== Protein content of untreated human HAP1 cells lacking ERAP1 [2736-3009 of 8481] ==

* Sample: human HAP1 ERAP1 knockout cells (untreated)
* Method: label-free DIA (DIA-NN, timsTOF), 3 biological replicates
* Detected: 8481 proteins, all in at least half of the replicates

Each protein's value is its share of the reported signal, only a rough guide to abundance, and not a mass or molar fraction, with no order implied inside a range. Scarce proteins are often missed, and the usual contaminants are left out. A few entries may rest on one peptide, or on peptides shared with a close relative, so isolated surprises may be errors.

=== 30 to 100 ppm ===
gene,description
ABHD14B,Putative protein-lysine deacylase ABHD14B
ACBD3,Golgi resident protein GCP60
ACOT8,Acyl-coenzyme A thioesterase 8
ACP2,Lysosomal acid phosphatase
ACSL1,Long-chain-fatty-acid--CoA ligase 1
ACSS1,"Acetyl-coenzyme A synthetase 2-like, mitochondrial"
ACTR10,Actin-related protein 10
AKT1S1,Proline-rich AKT1 substrate 1
ALDH16A1,Aldehyde dehydrogenase family 16 member A1
ALG5,Dolichyl-phosphate beta-glucosyltransferase
AMFR,E3 ubiquitin-protein ligase AMFR
ANAPC1,Anaphase-promoting complex subunit 1
AP2S1,AP-2 complex subunit sigma
AS3MT,Arsenite methyltransferase
ASPH,Aspartyl/asparaginyl beta-hydroxylase
ATRIP,ATR-interacting protein
AUP1,Lipid droplet-regulating VLDL assembly factor AUP1
BCL7C,B-cell CLL/lymphoma 7 protein family member C
BRD1,Bromodomain-containing protein 1
BRD3,Bromodomain-containing protein 3
C15orf39,Uncharacterized protein C15orf39
C5orf22,UPF0489 protein C5orf22
C8orf33,UPF0488 protein C8orf33
C9orf78,Splicing factor C9orf78
CD276,CD276 antigen
CD55,Complement decay-accelerating factor
CD59,CD59 glycoprotein
CD9,CD9 antigen
CDC23,Cell division cycle protein 23 homolog
CDC27,Cell division cycle protein 27 homolog
CDC34,Ubiquitin-conjugating enzyme E2 R1
CDC73,Parafibromin
CDIPT,CDP-diacylglycerol--inositol 3-phosphatidyltransferase
CDK5RAP3,CDK5 regulatory subunit-associated protein 3
CDK6,Cyclin-dependent kinase 6
CDKN1B,Cyclin-dependent kinase inhibitor 1B
CENPH,Centromere protein H
CFAP74,Cilia- and flagella-associated protein 74
CHAMP1,Chromosome alignment-maintaining phosphoprotein 1
CHCHD6,MICOS complex subunit MIC25
CHP1,Calcineurin B homologous protein 1
CIT,Citron Rho-interacting kinase
CLASP2,CLIP-associating protein 2
CLIC5,Chloride intracellular channel protein 5
CLIP1,CAP-Gly domain-containing linker protein 1
COA4,"Cytochrome c oxidase assembly factor 4 homolog, mitochondrial"
COG7,Conserved oligomeric Golgi complex subunit 7
COPG2,Coatomer subunit gamma-2
CORO1A,Coronin-1A
CRELD2,Protein disulfide isomerase CRELD2
CSRP2,Cysteine and glycine-rich protein 2
CSTF2T,Cleavage stimulation factor subunit 2 tau variant
CTDSPL2,CTD small phosphatase-like protein 2
DAP3,Small ribosomal subunit protein mS29
DCTN3,Dynactin subunit 3
DGLUCY,"D-glutamate cyclase, mitochondrial"
DHTKD1,2-oxoadipate dehydrogenase complex component E1
DIDO1,Death-inducer obliterator 1
DNAAF10,Dynein axonemal assembly factor 10
DPM3,Dolichol-phosphate mannosyltransferase subunit 3
DVL2,Segment polarity protein dishevelled homolog DVL-2
ECD,Protein ecdysoneless homolog
EED,Polycomb protein EED
EEFSEC,Selenocysteine-specific elongation factor
EIF1,Eukaryotic translation initiation factor 1
ERF,ETS domain-containing transcription factor ERF
ESF1,ESF1 homolog
ESYT2,Extended synaptotagmin-2
EXOC4,Exocyst complex component 4
FAHD2A,"Oxaloacetate tautomerase FAHD2A, mitochondrial"
FAR1,Fatty acyl-CoA reductase 1
FNDC3A,Fibronectin type-III domain-containing protein 3A
FOXK2,Forkhead box protein K2
FRYL,Protein furry homolog-like
GATC,"Glutamyl-tRNA(Gln) amidotransferase subunit C, mitochondrial"
GATM,"Glycine amidinotransferase, mitochondrial"
GLA,Alpha-galactosidase A
GLB1,Beta-galactosidase
GLUL,Glutamine synthetase
GNA11,Guanine nucleotide-binding protein subunit alpha-11
GNAQ,Guanine nucleotide-binding protein G(q) subunit alpha
GNE,Bifunctional UDP-N-acetylglucosamine 2-epimerase/N-acetylmannosamine kinase
GOLGB1,Golgin subfamily B member 1
GOLT1B,Vesicle transport protein GOT1B
GOSR1,Golgi SNAP receptor complex member 1
GUF1,"Translation factor GUF1, mitochondrial"
HACL1,2-hydroxyacyl-CoA lyase 1
HAUS6,HAUS augmin-like complex subunit 6
HGH1,Protein HGH1 homolog
HLA-A,"HLA class I histocompatibility antigen, A alpha chain"
HPCAL1,Hippocalcin-like protein 1
HSF1,Heat shock factor protein 1
IDH3G,"Isocitrate dehydrogenase [NAD] subunit gamma, mitochondrial"
IFIT5,Interferon-induced protein with tetratricopeptide repeats 5
IKBIP,Inhibitor of nuclear factor kappa-B kinase-interacting protein
IQCB1,IQ calmodulin-binding motif-containing protein 1
IQGAP3,Ras GTPase-activating-like protein IQGAP3
ITGA4,Integrin alpha-4
ITM2A,Integral membrane protein 2A
ITM2B,Integral membrane protein 2B
KAT7,Histone acetyltransferase KAT7
KDM2A,Lysine-specific demethylase 2A
KIAA1143,Uncharacterized protein KIAA1143
KIF18B,Kinesin-like protein KIF18B
KLC2,Kinesin light chain 2
KMT2A,Histone-lysine N-methyltransferase 2A
KNOP1,Lysine-rich nucleolar protein 1
LDAH,Lipid droplet-associated hydrolase
LSM2,U6 snRNA-associated Sm-like protein LSm2
LUC7L3,Luc7-like protein 3
LYRM7,Complex III assembly factor LYRM7
MACROD1,ADP-ribose glycohydrolase MACROD1
MAD1L1,Mitotic spindle assembly checkpoint protein MAD1
MAK16,Protein MAK16 homolog
MAPK3,Mitogen-activated protein kinase 3
MBNL1,Muscleblind-like protein 1
MCCC2,"Methylcrotonoyl-CoA carboxylase beta chain, mitochondrial"
MDK,Midkine
METAP2,Methionine aminopeptidase 2
METTL5,rRNA N(6)-adenosine-methyltransferase METTL5
MIPEP,Mitochondrial intermediate peptidase
MIX23,Protein MIX23
MKRN2,E3 ubiquitin-protein ligase makorin-2
MMTAG2,Multiple myeloma tumor-associated protein 2
MNAT1,CDK-activating kinase assembly factor MAT1
MRM1,"rRNA methyltransferase 1, mitochondrial"
MRPL16,Large ribosomal subunit protein uL16m
MRPL23,Large ribosomal subunit protein uL23m
MRPL38,Large ribosomal subunit protein mL38
MRPL50,Large ribosomal subunit protein mL50
MRPS10,Small ribosomal subunit protein uS10m
MRPS12,Small ribosomal subunit protein uS12m
MRPS5,Small ribosomal subunit protein uS5m
MT-ATP6,ATP synthase F(0) complex subunit a
MT-ATP8,ATP synthase F(0) complex subunit 8
MTARC1,Mitochondrial amidoxime-reducing component 1
MTCL2,Microtubule cross-linking factor 2
MYO5A,Unconventional myosin-Va
NBN,Nibrin
NDC80,Kinetochore protein NDC80 homolog
NDUFAF3,NADH dehydrogenase [ubiquinone] 1 alpha subcomplex assembly factor 3
NEDD4L,E3 ubiquitin-protein ligase NEDD4-like
NELFE,Negative elongation factor E
NFIC,Nuclear factor 1 C-type
NGDN,Neuroguidin
NIBAN2,Protein Niban 2
NOP10,H/ACA ribonucleoprotein complex subunit 3
NOP53,Ribosome biogenesis protein NOP53
NSMCE1,Non-structural maintenance of chromosomes element 1 homolog
NSMCE4A,Non-structural maintenance of chromosomes element 4 homolog A
NSUN5,28S rRNA (cytosine-C(5))-methyltransferase
NUDT16,U8 snoRNA-decapping enzyme
NUDT3,Diphosphoinositol polyphosphate phosphohydrolase 1
NVL,Nuclear valosin-containing protein-like
OCRL,Inositol polyphosphate 5-phosphatase OCRL
ORC3,Origin recognition complex subunit 3
ORC5,Origin recognition complex subunit 5
OXA1L,Mitochondrial inner membrane protein OXA1L
PACS1,Phosphofurin acidic cluster sorting protein 1
PARP2,Poly [ADP-ribose] polymerase 2
PAXBP1,PAX3- and PAX7-binding protein 1
PAXX,Protein PAXX
PCIF1,mRNA (2'-O-methyladenosine-N(6)-)-methyltransferase
PDCD2L,Programmed cell death protein 2-like
PDCL,Phosducin-like protein
PLOD2,"Procollagen-lysine,2-oxoglutarate 5-dioxygenase 2"
PML,Protein PML
POLR1G,DNA-directed RNA polymerase I subunit RPA34
POLR2C,DNA-directed RNA polymerase II subunit RPB3
POLR2L,"DNA-directed RNA polymerases I, II, and III subunit RPABC5"
POLR3A,DNA-directed RNA polymerase III subunit RPC1
POLR3D,DNA-directed RNA polymerase III subunit RPC4
POLR3F,DNA-directed RNA polymerase III subunit RPC6
PPIL4,Peptidyl-prolyl cis-trans isomerase-like 4
PPM1A,Protein phosphatase 1A
PPP1R14B,Protein phosphatase 1 regulatory subunit 14B
PPP2R5C,Serine/threonine-protein phosphatase 2A 56 kDa regulatory subunit gamma isoform
PPP4R2,Serine/threonine-protein phosphatase 4 regulatory subunit 2
PRIM2,DNA primase large subunit
PRKAA1,5'-AMP-activated protein kinase catalytic subunit alpha-1
PRORP,Mitochondrial ribonuclease P catalytic subunit
PRPF38B,Pre-mRNA-splicing factor 38B
PRPS2,Ribose-phosphate pyrophosphokinase 2
PRRC2A,Protein PRRC2A
PRRC2B,Protein PRRC2B
PTCD1,"Pentatricopeptide repeat-containing protein 1, mitochondrial"
PTGES2,Prostaglandin E synthase 2
PTPN1,Tyrosine-protein phosphatase non-receptor type 1
PTPN23,Tyrosine-protein phosphatase non-receptor type 23
PURA,Transcriptional activator protein Pur-alpha
PYM1,Partner of Y14 and mago
R3HCC1,R3H and coiled-coil domain-containing protein 1
RABL3,Rab-like protein 3
RAP1GDS1,Rap1 GTPase-GDP dissociation stimulator 1
RAP2B,Ras-related protein Rap-2b
RBM7,RNA-binding protein 7
RBMXL1,"RNA binding motif protein, X-linked-like-1"
REEP5,Receptor expression-enhancing protein 5
REEP6,Receptor expression-enhancing protein 6
RIPK1,Receptor-interacting serine/threonine-protein kinase 1
RMI1,RecQ-mediated genome instability protein 1
RNGTT,mRNA-capping enzyme
ROBO1,Roundabout homolog 1
RPRD1B,Regulation of nuclear pre-mRNA domain-containing protein 1B
RPTOR,Regulatory-associated protein of mTOR
RSU1,Ras suppressor protein 1
RTCA,RNA 3'-terminal phosphate cyclase
SDE2,Splicing regulator SDE2
SETD3,Actin-histidine N-methyltransferase
SH3BP4,SH3 domain-binding protein 4
SHTN1,Shootin-1
SIGMAR1,Sigma non-opioid intracellular receptor 1
SLC25A22,Mitochondrial glutamate carrier 1
SLC39A14,Metal cation symporter ZIP14
SLFN11,Schlafen family member 11
SMAD1,Mothers against decapentaplegic homolog 1
SMARCAD1,SWI/SNF-related matrix-associated actin-dependent regulator of chromatin subfamily A containing DEAD/H box 1
SNAP23,Synaptosomal-associated protein 23
SNRNP27,U4/U6.U5 small nuclear ribonucleoprotein 27 kDa protein
SNRPE,Small nuclear ribonucleoprotein E
SNX27,Sorting nexin-27
SNX4,Sorting nexin-4
SPC24,Kinetochore protein Spc24
SPINT1,Kunitz-type protease inhibitor 1
SPPL2A,Signal peptide peptidase-like 2A
SPTY2D1,Protein SPT2 homolog
STAG1,Cohesin subunit SA-1
STAT3,Signal transducer and activator of transcription 3
SUPV3L1,"ATP-dependent RNA helicase SUPV3L1, mitochondrial"
SYNGR2,Synaptogyrin-2
TAB1,TGF-beta-activated kinase 1 and MAP3K7-binding protein 1
TAMM41,"Phosphatidate cytidylyltransferase, mitochondrial"
TASOR,Protein TASOR
TCEAL4,Transcription elongation factor A protein-like 4
TFB2M,"Dimethyladenosine transferase 2, mitochondrial"
TGFB1,Transforming growth factor beta-1 proprotein
TM9SF4,Transmembrane 9 superfamily member 4
TMED5,Transmembrane emp24 domain-containing protein 5
TMEM106B,Transmembrane protein 106B
TMEM70,"Transmembrane protein 70, mitochondrial"
TMTC3,Protein O-mannosyl-transferase TMTC3
TRABD,TraB domain-containing protein
TRIP10,Cdc42-interacting protein 4
TRIR,Telomerase RNA component interacting RNase
TRMT61A,tRNA (adenine(58)-N(1))-methyltransferase catalytic subunit TRMT61A
TSC2,Tuberin
TTC27,Tetratricopeptide repeat protein 27
TTC4,Tetratricopeptide repeat protein 4
TTF2,Transcription termination factor 2
TXN2,"Thioredoxin, mitochondrial"
UBAP2,Ubiquitin-associated protein 2
UBE2E1,Ubiquitin-conjugating enzyme E2 E1
UBLCP1,Ubiquitin-like domain-containing CTD phosphatase 1
UBQLN2,Ubiquilin-2
UBXN6,UBX domain-containing protein 6
ULK3,Serine/threonine-protein kinase ULK3
USP46,Ubiquitin carboxyl-terminal hydrolase 46
VAMP3,Vesicle-associated membrane protein 3
VASP,Vasodilator-stimulated phosphoprotein
VMP1,Vacuole membrane protein 1
VPS13C,Intermembrane lipid transfer protein VPS13C
VPS33B,Vacuolar protein sorting-associated protein 33B
VPS45,Vacuolar protein sorting-associated protein 45
VPS50,Syndetin
VPS51,Vacuolar protein sorting-associated protein 51 homolog
WASHC3,WASH complex subunit 3
WASHC5,WASH complex subunit 5
WDFY1,WD repeat and FYVE domain-containing protein 1
WDR48,WD repeat-containing protein 48
XIAP,E3 ubiquitin-protein ligase XIAP
XRN1,5'-3' exoribonuclease 1
YTHDF1,YTH domain-containing family protein 1
ZC3H13,Zinc finger CCCH domain-containing protein 13
ZFC3H1,Zinc finger C3H1 domain-containing protein